## RPS28, Small ribosomal subunit protein eS28, Bos taurus [Q56JX6]

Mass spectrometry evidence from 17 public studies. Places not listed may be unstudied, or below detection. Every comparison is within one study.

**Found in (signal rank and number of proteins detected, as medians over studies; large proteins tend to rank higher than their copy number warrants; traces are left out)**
- MDBK cells; rank 420 of 3100 (1 study)
- MDBK cells (Bos taurus with Caprine alphaherpesvirus 1); rank 480 of 3100 (1 study)
- endometrial epithelial cells; rank 370 of 1700 (1 study)
- corpus luteum; rank 380 of 1700 (1 study)
- testis; rank 710 of 4400 (1 study)
- anterior pituitary; rank 670 of 3800 (1 study)
- submandibular gland; rank 680 of 3100 (1 study)
- blastocyst; rank 560 of 2000 (1 study)
- liver; rank 420 of 720 (1 study)
- cumulus cells; rank 840 of 2100 (1 study)
- 4-6 cell embryo; rank 770 of 1600 (1 study)
- skeletal muscle; rank 580 of 940 (1 study)
- milk somatic cells; rank 880 of 1500 (1 study)
- 8-12 cell embryo; rank 920 of 1600 (1 study)
- embryo; rank 1000 of 1700 (1 study)
- granulosa cells; rank 1600 of 4100 (1 study)
- arcuate nucleus; rank 1700 of 4300 (1 study)
- rumen epithelium; rank 1700 of 3000 (1 study)
- kidney; rank 2400 of 5200 (1 study)

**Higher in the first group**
- pools of 4 in vivo-developed embryos from Holstein donor cows; blastocyst vs 8-12 cell stage: 3.8-fold (n=4)

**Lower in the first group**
- corpus luteum of German Fleckvieh dairy cows; pregnancy month >7 vs month 1-2: 2.5-fold (n=8)
- primary bovine myoblast lines derived from skeletal muscle and expanded in culture; conventional differentiation medium vs undifferentiated myoblasts in myoblast medium: 1.7-fold (n=2)